**UXT, Protein UXT in Homo sapiens [Q9UBK9]**

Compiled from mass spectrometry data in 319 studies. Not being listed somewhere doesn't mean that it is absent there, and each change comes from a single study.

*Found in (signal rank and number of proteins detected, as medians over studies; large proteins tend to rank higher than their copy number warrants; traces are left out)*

- IMR-90 cells — #1400 of 7500 (1 study)
- MelJuSo cells — #1500 of 6700 (1 study)
- Merkel cell carcinoma xenograft tumor (Homo sapiens with Mus musculus) — #2300 of 11000 (1 study)
- SK-N-BE(2) cells — #2300 of 7600 (1 study)
- A549 cells (Homo sapiens with Simian adenovirus Y25 with Severe acute respiratory syndrome coronavirus 2) — #2100 of 6400 (1 study)
- PSN1 cells — #2700 of 8900 (1 study)
- iPSC-derived astrocytes — #2400 of 6800 (2 studies, 480 to 4300)
- MEG-01 cells — #2500 of 7300 (2 studies, 2000 to 3000)
- MV4-11 cells — #2500 of 7400 (3 studies, 2300 to 4200)
- colon cancer cells — #2300 of 6100 (1 study)
- diffuse intrinsic pontine glioma cells — #1800 of 3800 (1 study)
- OCI cells — #1600 of 2600 (1 study)
- liver — #2600 of 6600 (2 studies, 970 to 4100)
- exocrine pancreas — #2600 of 6700 (1 study)
- H441 cells — #2900 of 7700 (2 studies, 2200 to 3500)
- SW1463 cells — #3000 of 8600 (1 study)
- Flp-In T-REx 293 cells — #3000 of 8300 (1 study)
- pancreatic duct-like organoids — #2100 of 3900 (1 study)
- skeletal muscle fibers — #1900 of 3200 (1 study)
- keratinocytes — #2100 of 4000 (1 study)
- HMy2.C1R cells — #3000 of 7700 (1 study)
- HT-29 cells — #3300 of 9100 (3 studies, 2900 to 4500)
- DLD-1 cells — #3300 of 8900 (3 studies, 2600 to 3400)
- CHME3 cells — #2100 of 3800 (1 study)
- OV81.2 cells — #3000 of 7200 (1 study)
- germinal vesicle oocytes — #2700 of 6000 (1 study)
- GSC456 glioblastoma stem cells — #3000 of 7000 (1 study)
- 22Rv1 cells — #2900 of 6600 (2 studies, 2500 to 3300)
- SCaBER cells — #2600 of 5400 (1 study)
- endothelial colony forming cells — #3300 of 8300 (1 study)
- pancreatic islets — #3000 of 6900 (1 study)
- double-positive cells — #2800 of 5800 (1 study)
- DU145 cells — #2900 of 6200 (2 studies, 2500 to 3300)
- HLE-B3 cells — #2500 of 4600 (1 study)
- KM12 cells — #2700 of 5500 (2 studies, 2600 to 2800)
- Hs 578T cells — #2800 of 5500 (1 study)
- neurons — #2800 of 5800 (1 study)
- U1 cells (Homo sapiens with Human immunodeficiency virus 1) — #3000 of 6400 (1 study)
- OKF6/TERT1 cells — #2400 of 4100 (1 study)
- U-87 MG cells — #3400 of 7900 (2 studies, 2400 to 4400)
- mobilized peripheral blood CD34+ cells — #3500 of 8300 (1 study)
- EGI-1 cells — #3000 of 5800 (1 study)
- prostate cancer cells — #3900 of 9600 (1 study)
- Huh7 cells — #3900 of 9800 (3 studies, 3200 to 6400)
- HEK293T cells — #3400 of 7400 (15 studies, middle half 3000 to 4400)
- K562 cells — #3300 of 6900 (9 studies, middle half 3200 to 4300)
- blastocyst — #3100 of 5800 (1 study)
- AsPC-1 cells — #3300 of 6700 (1 study)
- cholangiocytes — #3500 of 7500 (1 study)
- RCC4 cells — #3200 of 6300 (1 study)
- neural progenitor cells — #3300 of 6500 (2 studies, 2400 to 4200)
- A549-ACE2 cells (Homo sapiens with Severe acute respiratory syndrome coronavirus 2) — #3200 of 6300 (1 study)
- KM12L4a cells — #3100 of 5600 (1 study)
- MCF10A cells — #3800 of 8400 (2 studies, 2700 to 4800)
- leukemic stem/progenitor cells — #3600 of 7800 (1 study)
- A673 cells — #3300 of 6300 (1 study)
- HCT-15 cells — #3200 of 5900 (2 studies, 3100 to 3300)
- dermal microvascular endothelial cells — #3400 of 6700 (2 studies, 3000 to 3800)
- glioblastoma cells — #3500 of 7200 (3 studies, 3100 to 4200)
- AML cells — #3300 of 6200 (2 studies, 2400 to 4200)
- colorectal cancer organoids — #3300 of 6200 (1 study)
- SK-MEL-147 cells — #3800 of 8000 (1 study)
- BLM cells — #3700 of 7700 (1 study)
- Jurkat cells — #3700 of 7500 (6 studies, 1200 to 4100)
- BE(2)-C cells — #3700 of 7400 (1 study)
- limbal epithelial stem cells — #2700 of 4100 (1 study)
- SH-SY5Y cells — #3700 of 7500 (9 studies, middle half 3300 to 4900)
- Flp-In 293 cells — #3700 of 7700 (1 study)
- SUM159PT cells — #3400 of 6400 (3 studies, 3100 to 5000)
- Ramos cells — #3500 of 6800 (1 study)
- skin organoid epidermis — #3600 of 7100 (1 study)
- A2780 cells — #3700 of 7600 (2 studies, 2900 to 4600)
- iPSC-derived midbrain progenitor cells — #3500 of 6700 (1 study)
- T cells — #3200 of 5400 (1 study)
- Panc-1 cells — #3700 of 7200 (4 studies, 3400 to 5300)
- trophectoderm-like cells — #4000 of 8600 (1 study)
- A549 cells (Homo sapiens with Influenza A virus) — #4000 of 8600 (3 studies, 3500 to 5800)
- AMO-1 cells — #3200 of 5300 (1 study)
- Kasumi-1 cells — #2900 of 4500 (1 study)
- A549-ACE2 cells — #3500 of 6300 (1 study)
- SW620 cells — #3800 of 7300 (2 studies, 3700 to 3800)
- articular chondrocytes — #3700 of 7200 (1 study)
- MDA-MB-231 cells — #3500 of 6400 (7 studies, 2600 to 5100)
- colon organoids — #3800 of 7500 (1 study)
- MIA PaCa-2 cells — #3600 of 6500 (4 studies, 2900 to 4100)
- T-REx-293 cells — #4200 of 8900 (1 study)
- A375 cells — #3900 of 7400 (6 studies, 3000 to 5000)
- lymphoma cell lines — #4300 of 9100 (1 study)
- KM12SM cells — #3700 of 6700 (1 study)
- Panc 10.05 cells — #3300 of 5500 (1 study)
- CD8+ CAR-T cells — #3600 of 6400 (1 study)
- HUVEC — #4300 of 8900 (2 studies, 3300 to 5300)
- HEK293 Flp-In cells — #4200 of 8400 (1 study)
- SW480 cells — #4200 of 8200 (4 studies, 3000 to 5400)
- U937 cells — #3700 of 6400 (3 studies, 2300 to 4600)
- glioma stem cells — #4300 of 8500 (2 studies, 3300 to 5200)
- HEK293 cells — #4000 of 7400 (20 studies, middle half 3200 to 4300)
- gingival fibroblasts (Homo sapiens with Human alphaherpesvirus 1) — #3300 of 5200 (1 study)
- HPAC cells — #3600 of 6100 (1 study)
- MEL202 R625G-DEG cells — #4200 of 7900 (1 study)
- hTERT RPE-1 cells — #4100 of 7800 (2 studies, 3700 to 4600)
- pelvis bone marrow — #3500 of 5500 (1 study)
- A549 cells — #4100 of 7700 (12 studies, middle half 3400 to 4400)
- LNCaP AI cells — #3900 of 6700 (1 study)
- DAOY cells — #3700 of 5900 (2 studies, 2600 to 4700)
- UT-7 cells — #3600 of 5900 (1 study)
- prostate cancer organoids — #4000 of 7100 (1 study)
- OVCAR-3 cells — #4500 of 8700 (2 studies, 3800 to 5100)
- HL-60 cells — #3600 of 5600 (2 studies, 3200 to 4000)
- monocyte-derived macrophages — #3700 of 5800 (1 study)
- U2OS cells — #4100 of 7200 (6 studies, 3000 to 5100)
- MM.1S cells — #3800 of 6100 (2 studies, 3400 to 4200)
- jejunal enteroids — #4000 of 6700 (1 study)
- HaCaT cells — #4600 of 9000 (2 studies, 4200 to 5000)
- LPS141 cells — #4000 of 6600 (1 study)
- intestinal organoid monolayers (Homo sapiens with microbial community) — #3900 of 6300 (1 study)
- cerebral organoids — #4200 of 7200 (2 studies, 3900 to 4400)
- SK-MEL-28 cells — #5100 of 11000 (1 study)
- 2-cell embryo — #3800 of 6100 (1 study)
- iPSC-derived dopaminergic neurons — #4600 of 8800 (1 study)
- HepG2 cells — #4500 of 8200 (7 studies, 2700 to 4900)
- OVCAR-8 cells — #4000 of 6300 (2 studies, 3800 to 4100)
- cultured adipocytes — #3800 of 6000 (1 study)
- cervical squamous cell carcinoma cells — #4000 of 6300 (1 study)
- THP-1 cells — #3900 of 6100 (3 studies, 2300 to 4200)
- MCF-7 cells — #4400 of 7900 (6 studies, 2900 to 5700)
- mesenchymal stem cells — #4100 of 6800 (1 study)
- iPSC-derived neurons — #4500 of 8100 (2 studies, 3600 to 5500)
- granulosa cells — #3800 of 5700 (1 study)
- PC-3 cells — #4200 of 7000 (2 studies, 4100 to 4300)
- NCI-H2030 cells — #4500 of 7900 (1 study)
- KG-1a cells — #3900 of 6000 (1 study)
- kidney tubular epithelial cells — #4900 of 9200 (1 study)
- HAP1 cells — #4300 of 7200 (5 studies, 3800 to 4700)
- cultured breast cell line — #4200 of 6900 (1 study)
- WM239A cells — #4300 of 7200 (1 study)
- QBI-293 cells — #4300 of 7000 (1 study)
- NCI-H1975 cells — #4500 of 7900 (1 study)
- induced pluripotent stem cells — #4500 of 7900 (9 studies, middle half 3300 to 4600)
- 1321N1 cells — #5300 of 11000 (1 study)
- KCNR cells — #4800 of 8700 (1 study)
- ARPE-19 cells — #4700 of 8300 (1 study)
- A549 cells (Homo sapiens with Human adenovirus C serotype 5) — #3800 of 5600 (1 study)
- RKO cells — #4300 of 7200 (2 studies, 4000 to 4700)
- COR-L24 cells — #4700 of 8500 (1 study)
- ovarian tumor — #4900 of 8900 (1 study)
- K029A cells — #4100 of 6300 (1 study)
- LP-1 cells — #4700 of 8100 (1 study)
- OECM-1 cells — #4200 of 6700 (1 study)
- GP2d cells — #4100 of 6200 (1 study)
- MDA-MB-468 cells — #5400 of 11000 (1 study)
- breast — #4500 of 7300 (1 study)
- NALM-6 cells — #4700 of 8100 (1 study)
- PLB-985 cells — #4000 of 5900 (1 study)
- Calu-3 cells (Homo sapiens with Severe acute respiratory syndrome coronavirus 2) — #4500 of 7500 (2 studies, 4100 to 5000)
- patient-derived tumoroids — #4300 of 6600 (1 study)
- medulloblastoma — #4700 of 8200 (1 study)
- cancer cell lines — #4300 of 6600 (1 study)
- medulloblastoma tumor — #4800 of 8300 (1 study)
- OPM-2 cells — #4800 of 8100 (1 study)
- SW1990 cells — #4400 of 7000 (1 study)
- AC16 cells — #4300 of 6500 (2 studies, 4200 to 4300)
- HCT116 cells — #4400 of 7000 (14 studies, middle half 4000 to 4500)
- intestinal organoid monolayers — #4300 of 6300 (1 study)
- NCI-H929 cells — #5000 of 8500 (1 study)
- gastric cancer cell lines — #4700 of 7500 (1 study)
- peripheral blood mononuclear cells — #4400 of 6600 (1 study)
- SK-MEL-2 cells — #4400 of 6600 (1 study)
- MOLT-4 cells — #4300 of 6100 (1 study)
- LS180 cells — #5700 of 11000 (1 study)
- iPSC-derived macrophages — #5200 of 9100 (1 study)
- OCI-Ly1 cells — #4900 of 7900 (1 study)
- SNU-C5 cells (Homo sapiens with Escherichia coli) — #5200 of 9100 (1 study)
- HT-1080 cells — #5000 of 8200 (3 studies, 2600 to 5700)
- iPSC-derived astrocytes (Homo sapiens with JC polyomavirus) — #4800 of 7600 (1 study)
- SNU-C5 cells — #5000 of 8000 (1 study)
- LS1034 cells — #4900 of 7900 (1 study)
- A-498 cells — #4800 of 7400 (1 study)
- colorectal tumor — #5600 of 10000 (1 study)
- iPSC-derived cardiomyocytes — #5900 of 11000 (1 study)
- A431 cells — #5000 of 7900 (1 study)
- LNCaP cells — #4800 of 7400 (2 studies, 3600 to 6100)
- brain endothelial cells — #5200 of 8500 (1 study)
- aortic endothelial cells — #5200 of 8600 (1 study)
- THP-1 macrophages (Homo sapiens with Vaccinia virus) — #4800 of 7200 (1 study)
- TEX cells — #4700 of 6800 (1 study)
- lung endothelial cells — #5300 of 8500 (1 study)
- microglia — #4900 of 7200 (1 study)
- organotypic epidermis — #4700 of 6700 (1 study)
- BT-20 cells — #5100 of 8100 (1 study)
- foreskin fibroblasts — #4900 of 7200 (1 study)
- cardiac endothelial cells — #5300 of 8400 (1 study)
- liver endothelial cells — #5400 of 8400 (1 study)
- LM2 cells — #4900 of 7100 (1 study)
- THP-1 macrophages — #4900 of 7100 (1 study)
- HFFF-TERT fibroblasts (Homo sapiens with human cytomegalovirus) — #5000 of 7300 (1 study)
- embryonic stem cells — #5600 of 9000 (3 studies, 3900 to 6000)
- HMC3 cells — #5400 of 8200 (1 study)
- Mast97 cells — #5600 of 8700 (1 study)
- pancreatic tumor — #5500 of 8200 (2 studies, 5100 to 5900)
- blood outgrowth endothelial cells — #5600 of 8300 (1 study)
- kidney endothelial cells — #5600 of 8500 (1 study)
- JJN-3 cells — #5700 of 8400 (1 study)
- MAST109 cells — #5900 of 8700 (1 study)
- embryoid bodies — #6200 of 9500 (1 study)
- lentoid bodies — #6000 of 8700 (1 study)
- D283 Med cells — #6400 of 9600 (1 study)

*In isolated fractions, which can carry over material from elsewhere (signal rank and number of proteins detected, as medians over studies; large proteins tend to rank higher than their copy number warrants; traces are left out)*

- IMR-90 cells, soluble fraction — #1800 of 7100 (1 study)

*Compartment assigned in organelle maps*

- ribosome — Flp-In 293 cells, SGBS adipocytes, CFBE41o- cells
- cytosol, including cytoskeleton — HCC827 cells

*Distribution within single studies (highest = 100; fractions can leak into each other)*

- HCC1569 cells 100, HCC1954 cells 61, SK-BR-3 cells 60, HCC1187 cells 55, down to BT-549 cells 41
- HCC1599 cells 100, HCC1937 cells 51, MDA-MB-468 cells 50, SUM185PE cells 41, down to MDA-MB-453 cells 31
- BLM cells 100, SK-MEL-147 cells 97, Jurkat cells 72, LPS141 cells 66, down to MCF7 cells 21
- AsPC-1 cells 100, Panc 10.05 cells 79, HPAC cells 71, MIA PaCa-2 cells 54, down to PANC-1 cells 22
- fractions of neural stem cells: cytosol 100, whole 81, nucleus 45

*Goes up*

- dBET6-resistant vs parental [human A1847 ovarian cancer cells]: quantified only in dBET6-resistant (n=4)
- thalidomide-degrader-resistant vs parental [human A1847 ovarian cancer cells]: quantified only in Thal-resistant (n=4)
- EBV infection (2 days) vs uninfected [primary B cells isolated from human peripheral blood and cultured]: 1.5× (n=3)
- day 43 vs day 0 of differentiation [human cerebral organoids derived from stem cells]: 1.7× (n=4)
- day 120 vs day 0 of differentiation [human cerebral organoids derived from stem cells]: 1.9× (n=4)
- heat shock followed by recovery vs control [crude chromatin fraction of human HEK293 cells]: 2.4× (n=3)
- hypoxia (1% O2, 1 week) vs normoxia (21% O2) [human HEK293 wild-type cells]: 1.6× (n=3)
- MG132 (from 2 h after infection) vs no MG132, in vaccinia virus infection at 12 h [human HFFF-TERT fibroblasts]: 1.3× (n=3)
- 8 uM Bortezomib (4 h) vs untreated, proliferative cells [human IMR90 lung fibroblasts]: 1.5× (n=4)
- day 14 of neuronal induction vs undifferentiated iPSCs [human iPSC-derived cells carrying doxycycline-inducible NGN2, cultured feeder-free]: 3.7× (n=3)
- day 60 vs day 5 of maturation, cTnC D65A mutant [human iPSC-derived cardiomyocytes]: 3.3× (n=3)
- 48 h after enzymatic dissociation vs undissociated monolayer [human induced pluripotent stem cell-derived retinal pigment epithelium monolayers]: 1.3× (n=3)
- temozolomide for 6 days vs untreated [human U251 glioblastoma cells under continuous temozolomide treatment]: 1.7× (n=5)
- etoposide-resistant WERI-ETOR vs parental WERI-RB1 [human WERI-RB1 retinoblastoma cells]: 1.5× (n=5)

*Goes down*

- CR-1-31-B (10 nM, 36 h) vs DMSO [human A375 melanoma cells]: 1.7× (n=4)
- 24 h after induction vs uninduced, both DMSO vehicle [chromatin fraction of human BLaER1 cells]: 1.6× (n=3)
- embryoid bodies vs iPSCs [embryoid bodies differentiated from human hi12 iPSCs vs human hi12 induced pluripotent stem cells]: 1.6× (n=3)
- YRDC knockdown vs control knockdown, both in high threonine medium [human GSC456 glioblastoma stem cells]: 1.4× (n=4)
- 40 µM berberine vs DMSO control [human HCT116 colon cancer cells]: quantified only in control (n=3, technical repeats)
- induced hepatocytes vs iPSCs, both control [induced hepatocytes differentiated from human iPSCs in culture vs human induced pluripotent stem cells]: quantified only in iPSC control (n=5)
- day 1 vs day 0 of neuronal differentiation [H9 human embryonic stem cells differentiating into induced neurons by NGN2 induction]: 1.3× (n=2)
- day 2 vs day 0 of neuronal differentiation [H9 human embryonic stem cells differentiating into induced neurons by NGN2 induction]: 1.4× (n=2)
- pro-fibrotic conditions (no bFGF, higher seeding density) vs control (bFGF) [decellularized extracellular matrix deposited by iPSC-derived cardiac fibroblasts]: 2.2× (n=3)
- day 7 of neuronal differentiation vs undifferentiated iPSCs [human KOLF2.1J iPSCs differentiated into neurons in culture]: 2.4× (n=5)
- day 10 of neuronal differentiation vs undifferentiated iPSCs [human KOLF2.1J iPSCs differentiated into neurons in culture]: 2.1× (n=5)
- day 14 of neuronal differentiation vs undifferentiated iPSCs [human KOLF2.1J iPSCs differentiated into neurons in culture]: 2.3× (n=5)
- day 21 of neuronal differentiation vs undifferentiated iPSCs [human KOLF2.1J iPSCs differentiated into neurons in culture]: 2.8× (n=5)
- day 28 of neuronal differentiation vs undifferentiated iPSCs [human KOLF2.1J iPSCs differentiated into neurons in culture]: 4.6× (n=5)
- day 7 of differentiation vs day 0 iPSCs [human Ff-I01 iPSCs differentiated into hepatocyte-like cells in 2D culture]: 1.9× (n=3)
- day 9 of differentiation vs day 0 iPSCs [human Ff-I01 iPSCs differentiated into hepatocyte-like cells in 2D culture]: 1.8× (n=3)
- day 17 of differentiation vs day 0 iPSCs [human Ff-I01 iPSCs differentiated into hepatocyte-like cells in 2D culture]: 2.4× (n=2)
- day 21 of differentiation vs day 0 iPSCs [human Ff-I01 iPSCs differentiated into hepatocyte-like cells in 2D culture]: 1.5× (n=3)
- 10 nM R1881 vs ethanol vehicle [human LNCaP cells grown in charcoal-stripped serum medium]: 2.1× (n=3)
- day 15 of differentiation vs day 0, wild type [human LUHMES cells differentiated towards neurons in culture]: 2.2× (n=3)
- long-term estrogen-deprived (LTED) vs parental, both serum-starved and unstimulated [human MCF7 breast cancer cells]: 2.9× (n=3)
- tamoxifen-resistant (TAMR) vs parental, both serum-starved and unstimulated [human MCF7 breast cancer cells]: 2× (n=3)
- long-term estrogen-deprived (LTED) cells in their own estrogen-free medium vs parental cells in normal medium [human MCF7 breast cancer cells]: 2.7× (n=3)
- tamoxifen-resistant (TAMR) cells with 4-hydroxytamoxifen vs parental cells in normal medium [human MCF7 breast cancer cells]: 1.8× (n=3)
- long-term estrogen deprivation vs parental regular medium [human MCF7 breast cancer cells]: 3.4× (n=3)
- radioresistant vs parental (radiosensitive) [human MDA-MB-231 triple-negative breast cancer cells]: 1.8× (n=3)
- MEK inhibitor (72 h) vs DMSO [human high-grade serous ovarian cancer cells]: quantified only in DMSO (n=3)
- 500 nM brequinar (7 days) vs DMSO [human PaTu-8902 pancreatic cancer cells]: 1.3× (n=3)
- 5 uM brequinar (7 days) vs DMSO [human PaTu-8902 pancreatic cancer cells]: 1.4× (n=3)
- day 3 vs day 0 of neuronal induction, 2D culture [human ReNcell neural stem cells differentiated into neurons]: 1.9× (n=2)
- day 8 vs day 0 of neuronal induction, 2D culture [human ReNcell neural stem cells differentiated into neurons]: 2.3× (n=2)
- day 18 vs day 0 of neuronal induction, 2D culture [human ReNcell neural stem cells differentiated into neurons]: 1.7× (n=2)
- PMA-differentiated M0 macrophages vs undifferentiated THP-1 monocytes [PMA-differentiated human THP-1 macrophages vs human THP-1 cells]: 1.7× (n=3)
- prostratin vs untreated [human U1 promonocytic cells latently infected with HIV-1]: 1.4× (n=3)
- prostratin vs untreated [human U937 promonocytic cells]: 1.3× (n=3)

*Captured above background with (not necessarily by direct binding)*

- StcE E447D pull-down vs unenriched lysate [StcE E447D mucin pull-downs from human Capan-2 pancreatic cancer cell lysate vs human Capan-2 pancreatic cancer cell lysate]: 13× (n=3)
- GFP-RPB1 pull-down vs blocked beads, UV-irradiated wild-type cells [GFP-Trap pull-downs from human cells expressing GFP-RPB1]: 3.6× (n=4)
- PIH1D1 BioID vs EGFP BioID, with FBS [streptavidin pull-downs of BioID-labelled proteins from human Flp-In T-REx 293 cells]: 68× (n=3)
- PIH1D1 BioID vs EGFP BioID, starvation [streptavidin pull-downs of BioID-labelled proteins from human Flp-In T-REx 293 cells]: 100× (n=3)
- RPAP3 BioID vs EGFP BioID, with FBS [streptavidin pull-downs of BioID-labelled proteins from human Flp-In T-REx 293 cells]: 340× (n=3)
- RPAP3 BioID vs EGFP BioID, starvation [streptavidin pull-downs of BioID-labelled proteins from human Flp-In T-REx 293 cells]: 440× (n=3); this study has 2 more such comparisons
- PP1alpha pull-down vs GFP alone [Strep-Tactin pull-downs from human HEK293 Flp-In T-REx cells stably expressing Strep-HA tagged bait proteins]: quantified only in PP1alpha bait (n=3)
- ASDURF-FLAG pull-down vs empty FLAG vector [anti-FLAG pull-downs from human HEK293T cells]: quantified only in ASDURF-FLAG (n=3)
- PPP1CA-FLAG pull-down (non-targeting siRNA) vs empty FLAG vector [anti-FLAG pull-downs from human HEK293T cells]: quantified only in PPP1CA siCTRL (n=3)
- wild-type RPAP3-FLAG pull-down vs empty FLAG vector [anti-FLAG pull-downs from human HEK293T cells]: quantified only in RPAP3 WT (n=3)
- wild-type URI1-FLAG pull-down vs empty FLAG vector [anti-FLAG pull-downs from human HEK293T cells]: quantified only in URI1 WT (n=3)
- wild-type 3xFLAG-RPAP3 pull-down vs empty FLAG vector [anti-FLAG pull-downs from human HEK293T cells]: quantified only in RPAP3 WT (n=3)
- PSMA4-BirA* pull-down vs BirA* alone [streptavidin pull-downs from human HEK293T (Flp-In T-REx 293) cells with tetracycline-induced expression of the biotin ligase BirA*, grown with biotin]: 3.1× (n=4)
- PSMC2-BirA* pull-down vs BirA* alone [streptavidin pull-downs from human HEK293T (Flp-In T-REx 293) cells with tetracycline-induced expression of the biotin ligase BirA*, grown with biotin]: 7.6× (n=4)

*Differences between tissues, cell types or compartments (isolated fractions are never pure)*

- nucleus vs cytosol, resting cells [Homo sapiens CD4+ T cells]: 3.6× lower (n=3)
- membrane/organelle fraction vs cytosol, resting cells [Homo sapiens CD4+ T cells]: 2.4× lower (n=3)
- hiPS cells vs HEK293 cells, both carrying inducible KRAB-dCas9 [Homo sapiens]: 2.6× lower (n=3)
- MoVes vs small EVs [extracellular vesicles from human MDA-MB-231 breast cancer cells]: 1.5× higher (n=3)
- nucleus vs whole cell input [human neural stem cells]: 1.7× lower (n=4)
- nucleus vs cytosol [human neural stem cells]: 2× lower (n=4)